Chlorocebus sabaeus CDH6 – Cadherin 6

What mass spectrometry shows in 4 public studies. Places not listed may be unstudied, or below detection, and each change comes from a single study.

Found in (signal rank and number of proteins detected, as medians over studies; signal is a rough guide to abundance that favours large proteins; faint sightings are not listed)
Vero E6 cells — #300 of 5100 (2 studies, 210 to 380)
Vero E6 cells (Chlorocebus sabaeus with Severe acute respiratory syndrome coronavirus 2) — #770 of 4300 (4 studies, 530 to 2000)

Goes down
Vero E6 African green monkey kidney cells | SARS-CoV-2 infection (24 h) vs mock | 1.4× (n=3)